**A0A7N9CTB0 (Ornithine aminotransferase) in Macaca fascicularis**

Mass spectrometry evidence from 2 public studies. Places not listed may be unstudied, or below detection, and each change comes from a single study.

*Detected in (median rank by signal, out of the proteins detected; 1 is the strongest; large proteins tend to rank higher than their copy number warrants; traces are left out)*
cerebral cortex | no. 690 of 5300 (1 study)
spinal cord | no. 890 of 5200 (1 study)

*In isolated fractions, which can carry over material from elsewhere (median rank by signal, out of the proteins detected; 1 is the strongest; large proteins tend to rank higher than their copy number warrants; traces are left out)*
cerebral cortex, synaptosomes | no. 990 of 7900 (1 study)